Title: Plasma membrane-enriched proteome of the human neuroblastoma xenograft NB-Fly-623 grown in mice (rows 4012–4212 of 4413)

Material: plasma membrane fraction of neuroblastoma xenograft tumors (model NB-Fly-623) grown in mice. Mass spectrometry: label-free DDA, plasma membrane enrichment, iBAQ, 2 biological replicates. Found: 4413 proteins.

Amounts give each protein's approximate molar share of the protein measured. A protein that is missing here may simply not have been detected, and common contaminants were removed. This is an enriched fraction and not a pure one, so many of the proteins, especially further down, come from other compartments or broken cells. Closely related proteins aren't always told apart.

NDC80 (Kinetochore protein NDC80 homolog): 1.5 ppm, seen in 1 of 2; MCUR1 (Mitochondrial calcium uniporter regulator 1): 1.5 ppm, seen in 1 of 2; FBXO45 (F-box/SPRY domain-containing protein 1): 1.5 ppm, seen in 1 of 2; FIP1L1 (Pre-mRNA 3'-end-processing factor FIP1): 1.5 ppm, seen in 1 of 2; FECH (Ferrochelatase, mitochondrial): 1.5 ppm, seen in 1 of 2; TNKS1BP1 (182 kDa tankyrase-1-binding protein): 1.5 ppm; ACIN1 (Apoptotic chromatin condensation inducer in the nucleus): 1.5 ppm, seen in 1 of 2; METTL2B/METTL2A (tRNA N(3)-cytidine methyltransferase METTL2B): 1.4 ppm, seen in 1 of 2; NAGLU (Alpha-N-acetylglucosaminidase): 1.4 ppm, seen in 1 of 2; PEX6 (Peroxisomal ATPase PEX6): 1.4 ppm; LRRC8D (Volume-regulated anion channel subunit LRRC8D): 1.4 ppm; PTPRN2 (Receptor-type tyrosine-protein phosphatase N2): 1.4 ppm; MMP14 (Matrix metalloproteinase-14): 1.4 ppm, seen in 1 of 2; ABCF2 (ATP-binding cassette sub-family F member 2): 1.4 ppm, seen in 1 of 2; GLS (Glutaminase kidney isoform, mitochondrial): 1.4 ppm, seen in 1 of 2; ST3GAL2 (CMP-N-acetylneuraminate-beta-galactosamide-alpha-2,3-sialyltransferase 2): 1.4 ppm; MORF4L1 (Mortality factor 4-like protein 1): 1.4 ppm, seen in 1 of 2; QPCT (Glutaminyl-peptide cyclotransferase): 1.4 ppm, seen in 1 of 2; ARSB (Arylsulfatase B): 1.4 ppm, seen in 1 of 2; SAMD1 (Sterile alpha motif domain-containing protein 1): 1.4 ppm, seen in 1 of 2; MTCL2 (Microtubule cross-linking factor 2): 1.4 ppm, seen in 1 of 2; SNAP47 (Synaptosomal-associated protein 47): 1.4 ppm, seen in 1 of 2; DAXX (Death domain-associated protein 6): 1.4 ppm, seen in 1 of 2; TAX1BP1 (Tax1-binding protein 1): 1.4 ppm, seen in 1 of 2; CUL7 (Cullin-7): 1.4 ppm; ARHGAP26 (Rho GTPase-activating protein 26): 1.4 ppm, seen in 1 of 2; NEFM (Neurofilament medium polypeptide): 1.4 ppm, seen in 1 of 2; SLTM (SAFB-like transcription modulator): 1.4 ppm, seen in 1 of 2.
HEATR1 (HEAT repeat-containing protein 1): 1.4 ppm, seen in 1 of 2; TRAPPC9 (Trafficking protein particle complex subunit 9): 1.4 ppm, seen in 1 of 2; HMGCR (3-hydroxy-3-methylglutaryl-coenzyme A reductase): 1.4 ppm; PRRC2A (Protein PRRC2A): 1.4 ppm; LAMC1 (Laminin subunit gamma-1): 1.4 ppm; EXOSC7 (Exosome complex component RRP42): 1.4 ppm, seen in 1 of 2; TSC2 (Tuberin): 1.4 ppm; CCP110 (Centriolar coiled-coil protein of 110 kDa): 1.3 ppm, seen in 1 of 2; AKT2 (RAC-beta serine/threonine-protein kinase): 1.3 ppm, seen in 1 of 2; PLD2 (Phospholipase D2): 1.3 ppm, seen in 1 of 2; RTTN (Rotatin): 1.3 ppm, seen in 1 of 2; GRPEL2 (GrpE protein homolog 2, mitochondrial): 1.3 ppm, seen in 1 of 2; IKBKG (NF-kappa-B essential modulator): 1.3 ppm, seen in 1 of 2; KIF13B (Kinesin-like protein KIF13B): 1.3 ppm; GCC2 (GRIP and coiled-coil domain-containing protein 2): 1.3 ppm; TTL (Tubulin--tyrosine ligase): 1.3 ppm, seen in 1 of 2; FLAD1 (FAD synthase): 1.3 ppm, seen in 1 of 2; KDM3B (Lysine-specific demethylase 3B): 1.3 ppm; CAMK2B (Calcium/calmodulin-dependent protein kinase type II subunit beta): 1.3 ppm, seen in 1 of 2; CBL (E3 ubiquitin-protein ligase CBL): 1.3 ppm, seen in 1 of 2; RAD18 (E3 ubiquitin-protein ligase RAD18): 1.3 ppm; SULF2 (Extracellular sulfatase Sulf-2): 1.3 ppm; CHRNA3 (Neuronal acetylcholine receptor subunit alpha-3): 1.3 ppm, seen in 1 of 2; LRCH2 (Leucine-rich repeat and calponin homology domain-containing protein 2): 1.3 ppm, seen in 1 of 2; PPP6R1 (Serine/threonine-protein phosphatase 6 regulatory subunit 1): 1.3 ppm, seen in 1 of 2; PRIM1 (DNA primase small subunit): 1.3 ppm, seen in 1 of 2; BTN3A3/BTN3A2 (Butyrophilin subfamily 3 member A3): 1.3 ppm, seen in 1 of 2; NF1 (Neurofibromin): 1.3 ppm.
LZTS1 (Leucine zipper putative tumor suppressor 1): 1.3 ppm, seen in 1 of 2; CASP2 (Caspase-2): 1.3 ppm, seen in 1 of 2; XAB2 (Pre-mRNA-splicing factor SYF1): 1.3 ppm, seen in 1 of 2; VPS51 (Vacuolar protein sorting-associated protein 51 homolog): 1.3 ppm, seen in 1 of 2; KBTBD2 (Kelch repeat and BTB domain-containing protein 2): 1.3 ppm, seen in 1 of 2; AVL9 (Late secretory pathway protein AVL9 homolog): 1.3 ppm, seen in 1 of 2; IDH3B (Isocitrate dehydrogenase [NAD] subunit beta, mitochondrial): 1.3 ppm, seen in 1 of 2; RGPD3/RGPD4 (RanBP2-like and GRIP domain-containing protein 3): 1.3 ppm, seen in 1 of 2; HSPA14 (Heat shock 70 kDa protein 14): 1.2 ppm, seen in 1 of 2; STIM2 (Stromal interaction molecule 2): 1.2 ppm, seen in 1 of 2; SPTBN4 (Spectrin beta chain, non-erythrocytic 4): 1.2 ppm; SYNE1 (Nesprin-1): 1.2 ppm; PDE3A (cGMP-inhibited 3',5'-cyclic phosphodiesterase 3A): 1.2 ppm; LOXL2 (Lysyl oxidase homolog 2): 1.2 ppm, seen in 1 of 2; RFC1 (Replication factor C subunit 1): 1.2 ppm; TMEM201 (Transmembrane protein 201): 1.2 ppm, seen in 1 of 2; CTNNAL1 (Alpha-catulin): 1.2 ppm, seen in 1 of 2; EXT2 (Exostosin-2): 1.2 ppm, seen in 1 of 2; PPP2R1B (Serine/threonine-protein phosphatase 2A 65 kDa regulatory subunit A beta isoform): 1.2 ppm, seen in 1 of 2; SEMA6D (Semaphorin-6D): 1.2 ppm; CDC23 (Cell division cycle protein 23 homolog): 1.2 ppm, seen in 1 of 2; USP19 (Ubiquitin carboxyl-terminal hydrolase 19): 1.2 ppm; AGTPBP1 (Cytosolic carboxypeptidase 1): 1.2 ppm; BICD2 (Protein bicaudal D homolog 2): 1.2 ppm; ADAR (Double-stranded RNA-specific adenosine deaminase): 1.2 ppm; SCLY (Selenocysteine lyase): 1.2 ppm, seen in 1 of 2; TBC1D13 (TBC1 domain family member 13): 1.2 ppm, seen in 1 of 2; DOCK4 (Dedicator of cytokinesis protein 4): 1.2 ppm.
HLTF (Helicase-like transcription factor): 1.2 ppm; NOCT (Nocturnin): 1.2 ppm, seen in 1 of 2; MTREX (Exosome RNA helicase MTR4): 1.2 ppm, seen in 1 of 2; PI4KB (Phosphatidylinositol 4-kinase beta): 1.2 ppm, seen in 1 of 2; PRKAR1B (cAMP-dependent protein kinase type I-beta regulatory subunit): 1.2 ppm, seen in 1 of 2; KIFAP3 (Kinesin-associated protein 3): 1.2 ppm, seen in 1 of 2; ASTN1 (Astrotactin-1): 1.2 ppm, seen in 1 of 2; CLTCL1 (Clathrin heavy chain 2): 1.2 ppm, seen in 1 of 2; AMPD2 (AMP deaminase 2): 1.2 ppm, seen in 1 of 2; CLUH (Clustered mitochondria protein homolog): 1.2 ppm; NMD3 (60S ribosomal export protein NMD3): 1.2 ppm, seen in 1 of 2; COL22A1 (Collagen alpha-1(XXII) chain): 1.2 ppm; RALBP1 (RalA-binding protein 1): 1.2 ppm, seen in 1 of 2; DHX8 (ATP-dependent RNA helicase DHX8): 1.2 ppm; GRAMD4 (GRAM domain-containing protein 4): 1.1 ppm, seen in 1 of 2; PPP4R3A (Serine/threonine-protein phosphatase 4 regulatory subunit 3A): 1.1 ppm, seen in 1 of 2; TRAPPC12 (Trafficking protein particle complex subunit 12): 1.1 ppm, seen in 1 of 2; WAC (WW domain-containing adapter protein with coiled-coil): 1.1 ppm, seen in 1 of 2; RALGAPB (Ral GTPase-activating protein subunit beta): 1.1 ppm, seen in 1 of 2; CENPB (Major centromere autoantigen B): 1.1 ppm, seen in 1 of 2; UBAC1 (Ubiquitin-associated domain-containing protein 1): 1.1 ppm, seen in 1 of 2; DDX52 (Probable ATP-dependent RNA helicase DDX52): 1.1 ppm, seen in 1 of 2; PIPSL (Putative PIP5K1A and PSMD4-like protein): 1.1 ppm, seen in 1 of 2; NCAPD3 (Condensin-2 complex subunit D3): 1.1 ppm; NIPBL (Nipped-B-like protein): 1.1 ppm; CDC42BPA (Serine/threonine-protein kinase MRCK alpha): 1.1 ppm; SUCLG2 (Succinate--CoA ligase [GDP-forming] subunit beta, mitochondrial): 1.1 ppm, seen in 1 of 2; SIDT2 (SID1 transmembrane family member 2): 1.1 ppm, seen in 1 of 2.
PLK1 (Serine/threonine-protein kinase PLK1): 1.1 ppm, seen in 1 of 2; EPB41L3 (Band 4.1-like protein 3): 1.1 ppm, seen in 1 of 2; SCN9A (Sodium channel protein type 9 subunit alpha): 1.1 ppm; ROBO1 (Roundabout homolog 1): 1.1 ppm, seen in 1 of 2; CCDC168 (Leucine-rich repeat transmembrane protein CCDC168): 1.1 ppm, seen in 1 of 2; LAS1L (Ribosomal biogenesis protein LAS1L): 1.1 ppm, seen in 1 of 2; TCF4 (Transcription factor 4): 1.1 ppm, seen in 1 of 2; MPI (Mannose-6-phosphate isomerase): 1.1 ppm, seen in 1 of 2; SAPCD2 (Suppressor APC domain-containing protein 2): 1.1 ppm, seen in 1 of 2; TTC27 (Tetratricopeptide repeat protein 27): 1.1 ppm, seen in 1 of 2; JAKMIP2 (Janus kinase and microtubule-interacting protein 2): 1 ppm, seen in 1 of 2; USP9Y (Ubiquitin carboxyl-terminal hydrolase 9Y): 1 ppm, seen in 1 of 2; KIAA0319L (Dyslexia-associated protein KIAA0319-like protein): 1 ppm, seen in 1 of 2; NOL9 (Polynucleotide 5'-hydroxyl-kinase NOL9): 1 ppm, seen in 1 of 2; UNC13B (Protein unc-13 homolog B): 1 ppm; KTI12 (Protein KTI12 homolog): 1 ppm, seen in 1 of 2; N4BP2 (NEDD4-binding protein 2): 1 ppm; SDK1 (Protein sidekick-1): 1 ppm, seen in 1 of 2; MELK (Maternal embryonic leucine zipper kinase): 1 ppm, seen in 1 of 2; SCAF8 (SR-related and CTD-associated factor 8): 1 ppm, seen in 1 of 2; CIT (Citron Rho-interacting kinase): 1 ppm; POMT2 (Protein O-mannosyl-transferase 2): 1 ppm, seen in 1 of 2; YTHDF1 (YTH domain-containing family protein 1): 1 ppm, seen in 1 of 2; RNF34 (E3 ubiquitin-protein ligase RNF34): 1 ppm, seen in 1 of 2; TNIP1 (TNFAIP3-interacting protein 1): 1 ppm, seen in 1 of 2; ARMC8 (Armadillo repeat-containing protein 8): 1 ppm, seen in 1 of 2; TEX10 (Testis-expressed protein 10): 1 ppm; CDC16 (Cell division cycle protein 16 homolog): 1 ppm, seen in 1 of 2.
CHTF18 (Chromosome transmission fidelity protein 18 homolog): 1 ppm, seen in 1 of 2; LPIN1 (Phosphatidate phosphatase LPIN1): 1 ppm; RASA3 (Ras GTPase-activating protein 3): 1 ppm, seen in 1 of 2; HOOK1 (Protein Hook homolog 1): 0.98 ppm; PLPPR4 (Phospholipid phosphatase-related protein type 4): 0.98 ppm; POMGNT1 (Protein O-linked-mannose beta-1,2-N-acetylglucosaminyltransferase 1): 0.98 ppm, seen in 1 of 2; EHBP1 (EH domain-binding protein 1): 0.97 ppm, seen in 1 of 2; TLE4/TLE1 (Transducin-like enhancer protein 4): 0.97 ppm, seen in 1 of 2; CHST2 (Carbohydrate sulfotransferase 2): 0.96 ppm, seen in 1 of 2; ZC3H18 (Zinc finger CCCH domain-containing protein 18): 0.96 ppm, seen in 1 of 2; ABCG1 (ATP-binding cassette sub-family G member 1): 0.95 ppm, seen in 1 of 2; DENND4C (DENN domain-containing protein 4C): 0.94 ppm; RLIG1 (RNA ligase 1): 0.94 ppm, seen in 1 of 2; TGFBI (Transforming growth factor-beta-induced protein ig-h3): 0.94 ppm, seen in 1 of 2; CFAP36 (Cilia- and flagella-associated protein 36): 0.94 ppm, seen in 1 of 2; FNBP1L (Formin-binding protein 1-like): 0.94 ppm, seen in 1 of 2; ACTR3B (Actin-related protein 3B): 0.93 ppm, seen in 1 of 2; RAPH1 (Ras-associated and pleckstrin homology domains-containing protein 1): 0.93 ppm, seen in 1 of 2; UBE3C (Ubiquitin-protein ligase E3C): 0.93 ppm, seen in 1 of 2; NCKAP5L (Nck-associated protein 5-like): 0.92 ppm; FOXK1 (Forkhead box protein K1): 0.92 ppm, seen in 1 of 2; HAUS3 (HAUS augmin-like complex subunit 3): 0.92 ppm, seen in 1 of 2; SPON1 (Spondin-1): 0.91 ppm, seen in 1 of 2; NEDD1 (Protein NEDD1): 0.91 ppm, seen in 1 of 2; COG6 (Conserved oligomeric Golgi complex subunit 6): 0.9 ppm, seen in 1 of 2; DLG4 (Disks large homolog 4): 0.9 ppm, seen in 1 of 2; PPM1E (Protein phosphatase 1E): 0.9 ppm, seen in 1 of 2; SDAD1 (Protein SDA1 homolog): 0.9 ppm, seen in 1 of 2.
VAV2 (Guanine nucleotide exchange factor VAV2): 0.9 ppm, seen in 1 of 2; SNX17 (Sorting nexin-17): 0.9 ppm, seen in 1 of 2; IARS2 (Isoleucine--tRNA ligase, mitochondrial): 0.89 ppm, seen in 1 of 2; PRKCI (Protein kinase C iota type): 0.89 ppm, seen in 1 of 2; HIBCH (3-hydroxyisobutyryl-CoA hydrolase, mitochondrial): 0.89 ppm, seen in 1 of 2; CENPH (Centromere protein H): 0.89 ppm, seen in 1 of 2; CDH11 (Cadherin-11): 0.88 ppm, seen in 1 of 2; CPT2 (Carnitine O-palmitoyltransferase 2, mitochondrial): 0.88 ppm, seen in 1 of 2; PPP6R2 (Serine/threonine-protein phosphatase 6 regulatory subunit 2): 0.87 ppm; DHX38 (Pre-mRNA-splicing factor ATP-dependent RNA helicase PRP16): 0.87 ppm; TRIM25 (E3 ubiquitin/ISG15 ligase TRIM25): 0.87 ppm, seen in 1 of 2; MICU1 (Calcium uptake protein 1, mitochondrial): 0.87 ppm, seen in 1 of 2; FRG1 (Protein FRG1): 0.87 ppm, seen in 1 of 2; DMTN (Dematin): 0.86 ppm, seen in 1 of 2; WDR3 (WD repeat-containing protein 3): 0.86 ppm, seen in 1 of 2; DNAJC2 (DnaJ homolog subfamily C member 2): 0.86 ppm, seen in 1 of 2; SMCHD1 (Structural maintenance of chromosomes flexible hinge domain-containing protein 1): 0.86 ppm, seen in 1 of 2; GTF3C4 (General transcription factor 3C polypeptide 4): 0.85 ppm, seen in 1 of 2; NLGN3 (Neuroligin-3): 0.85 ppm, seen in 1 of 2; ZFR (Zinc finger RNA-binding protein): 0.85 ppm; ADGRF5 (Adhesion G protein-coupled receptor F5): 0.85 ppm, seen in 1 of 2; PLEKHG4B (Pleckstrin homology domain-containing family G member 4B): 0.85 ppm; LRP12 (Low-density lipoprotein receptor-related protein 12): 0.84 ppm, seen in 1 of 2; CYP2U1 (Cytochrome P450 2U1): 0.84 ppm, seen in 1 of 2; PRPF6 (Pre-mRNA-processing factor 6): 0.83 ppm, seen in 1 of 2; RIMS1 (Regulating synaptic membrane exocytosis protein 1): 0.83 ppm, seen in 1 of 2; SUGP2 (SURP and G-patch domain-containing protein 2): 0.82 ppm, seen in 1 of 2; SMPD1 (Sphingomyelin phosphodiesterase): 0.82 ppm, seen in 1 of 2.
SPATS2 (Spermatogenesis-associated serine-rich protein 2): 0.82 ppm, seen in 1 of 2; NCAPH2 (Condensin-2 complex subunit H2): 0.82 ppm, seen in 1 of 2; DTNB (Dystrobrevin beta): 0.82 ppm, seen in 1 of 2; PDK1 ([Pyruvate dehydrogenase (acetyl-transferring)] kinase isozyme 1, mitochondrial): 0.82 ppm, seen in 1 of 2; UNC45A (Protein unc-45 homolog A): 0.81 ppm, seen in 1 of 2.